== Proteome of the young adult mouse right atrium (1 to 197 of 5530) ==

The right atrium collects venous blood returning to the heart and contains the sinoatrial pacemaker region. It was dissected from saline-perfused hearts of 3-month-old male C57BL/6J mice and analysed by label-free data-independent acquisition mass spectrometry.

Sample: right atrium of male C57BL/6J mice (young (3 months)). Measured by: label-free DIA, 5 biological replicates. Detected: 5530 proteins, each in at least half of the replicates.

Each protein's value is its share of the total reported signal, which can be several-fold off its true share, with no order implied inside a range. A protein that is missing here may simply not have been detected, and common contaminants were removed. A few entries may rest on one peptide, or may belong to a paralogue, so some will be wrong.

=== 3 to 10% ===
gene	accession
Atp5f1a	Q03265
H4c1	P62806
Myh6	Q02566

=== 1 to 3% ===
symbol	accession
Aco2	Q99KI0
Alb	P07724
Atp2a2	O55143
Atp5f1b	P56480
Atp5mf	P56135
Cox6b1	P56391
Fabp3	P11404
Hadhb	Q99JY0
Idh2	P54071
Mdh1	P14152
Mdh2	P08249
Myl2	P51667
Slc25a4	P48962
Tnni3	P48787

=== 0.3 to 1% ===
symbol	protein_id
Acaa2	Q8BWT1
Acadl	P51174
Acadm	P45952
Actn2	Q9JI91
Aldoa	P05064
Atp5f1c	Q91VR2
Atp5pb	Q9CQQ7
Atp5po	Q9DB20
Ckm	P07310
Ckmt2	Q6P8J7
Col1a2	Q01149
Cox6c	Q9CPQ1
Cs	Q9CZU6
Cycs	P62897
Decr1	Q9CQ62
Des	P31001
Dlst	Q9D2G2
Etfa	Q99LC5
Etfb	Q9DCW4
Gapdh	P16858
Got2	P05202
H1-4	P43274
Hadh	Q61425
Hadha	Q8BMS1
Hbb-b1	P02088
Ldb3	Q9JKS4
Ldhb	P16125
Mb	P04247
Mybpc3	O70468
Myl3	P09542
Myl7	Q9QVP4
Ndufa13	Q9ERS2
Ndufa4	Q62425
Nppa	P05125
Pdha1	P35486
Pkm	P52480
Pygm	Q9WUB3
Sdhb	Q9CQA3
Slc25a3	Q8VEM8
Sucla2	Q9Z2I9
Tnnt2	P50752
Uqcrc2	Q9DB77
Vdac1	Q60932
Vdac2	Q60930
Vim	P20152

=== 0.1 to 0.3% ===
gene	accession
Acads	Q07417
Acadvl	P50544
Acat1	Q8QZT1
Acot13	Q9CQR4
Acsl1	P41216
Acta1	P68134
Actb/Actg1	P60710
Ak1	Q9R0Y5
Aldh2	P47738
Anxa6	P14824
Atp1a1	Q8VDN2
Atp5f1e	P56382
Atp5me	Q06185
Atp5mg	Q9CPQ8
Atp5mk	Q78IK2
Atp5pd	Q9DCX2
Casq2	O09161
Cavin1	O54724
Cd36	Q08857
Cfl1	P18760
Chchd3	Q9CRB9
Cisd1	Q91WS0
Col1a1	P11087
Col6a1	Q04857
Cox4i1	P19783
Cox7a1	P56392
Cox7c	P17665
Cpt1b	Q924X2
Crat	P47934
Dlat	Q8BMF4
Echs1	Q8BH95
Eci1	P42125
Eef1a2	P62631
Eno3	P21550
Etfdh	Q921G7
Fh	P97807
Fhl2	O70433
Got1	P05201
Gpi	P06745
Gstm1	P10649
Gstm2	P15626
H1-2/H1-3	P15864
H2ac20/Hist2h2aa1	Q64523
Hnrnpa2b1	O88569
Hsp90ab1	P11499
Hspa5	P20029
Hspa8	P63017
Hspd1	P63038
Idh3g	P70404
Immt	Q8CAQ8
Ldha	P06151
Lmna	P48678
Macrod1	Q922B1
Msn	P26041
Mtatp8	P03930
Mtch2	Q791V5
Mtco2	P00405
Myl4	P09541
Myoz2	Q9JJW5
Ndufa10	Q99LC3
Ndufa12	Q7TMF3
Ndufa7	Q9Z1P6
Ndufa9	Q9DC69
Ndufb11	O09111
Ndufb3	Q9CQZ6
Ndufb4	Q9CQC7
Ndufb7	Q9CR61
Ndufb8	Q9D6J5
Ndufs1	Q91VD9
Ndufs2	Q91WD5
Ndufs3	Q9DCT2
Ndufs7	Q9DC70
Ndufv1	Q91YT0
Nipsnap2	O55126
Nme2	Q01768
Ogdh	Q60597
Oxct1	Q9D0K2
Pdhb	Q9D051
Pdlim5	Q8CI51
Pfn1	P62962
Pgam2	O70250
Pgk1	P09411
Ppia	P17742
Pygb	Q8CI94
Rab1b	Q9D1G1
Rab6a	P35279
Sdha	Q8K2B3
Selenbp1	P17563
Slc25a11	Q9CR62
Slc25a12	Q8BH59
Slc25a5	P51881
Srl	Q7TQ48
Tf	Q921I1
Tpi1	P17751
Tpm1	P58771
Ttn	A2ASS6
Tufm	Q8BFR5
Uqcrb	Q9D855
Vdac3	Q60931
Ywhaz	P63101

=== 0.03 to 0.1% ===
symbol	protein_id
Acad10	Q8K370
Acot2	Q9QYR9
Akr1b1	P45376
Aldh6a1	Q9EQ20
Anxa2	P07356
Apoo	Q9DCZ4
Auh	Q9JLZ3
Cav1	P49817
Cryab	P23927
Dld	O08749
Eno1	P17182
Gnb2	P62880
Gsta4	P24472
Hba	P01942
Hsd17b10	O08756
Hsp90b1	P08113
Hspa9	P38647
Hspg2	Q05793
Idh3a	Q9D6R2
Ivd	Q9JHI5
Myh11	O08638
Myl9	Q9CQ19
Myom1	Q62234
Ndufb5	Q9CQH3
Pfkm	P47857
Pgm1	Q9D0F9
Rap1a/Rap1b	P62835
Rpl27a	P14115
Rps27a	P62983
Samm50	Q8BGH2
Sdhc	Q9CZB0
Slc25a13	Q9QXX4
Slc25a20	Q9Z2Z6
Suclg1	Q9WUM5
Vcl	Q64727

Natriuretic peptide A and atrial myosin light chain 2 mark this as atrial tissue, and vimentin and type I collagen rank relatively high, pointing to a substantial connective-tissue component. Ventricular myosin light chain 2 ranks above both atrial markers, which may partly reflect adjacent ventricular tissue in a small chamber. Albumin and hemoglobin reflect residual blood.